# Rattus norvegicus LOC103694869 – Isochorismatase domain-containing protein 1

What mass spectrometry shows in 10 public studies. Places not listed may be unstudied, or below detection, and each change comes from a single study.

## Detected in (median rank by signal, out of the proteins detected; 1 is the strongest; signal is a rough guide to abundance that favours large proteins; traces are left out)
• PC12 cells [#380 of 3600 (1 study)]
• heart [#1300 of 4400 (2 studies, 850 to 1800)]
• Sertoli cells [#1600 of 4400 (1 study)]
• primitive heart tube [#2400 of 7100 (1 study)]
• liver [#1900 of 3900 (2 studies, 670 to 3100)]
• spermatocytes [#2100 of 4300 (1 study)]
• heart primordium [#2900 of 7200 (1 study)]
• spermatids [#2300 of 4200 (1 study)]
• neurointermediate lobe of pituitary [#3600 of 7400 (2 studies, 1900 to 5200)]

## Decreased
• bile acid diet (1% w/w, 10 days) vs control diet, in colonic epithelial cells isolated from male Wistar Munich rats: 1.4x (n=5)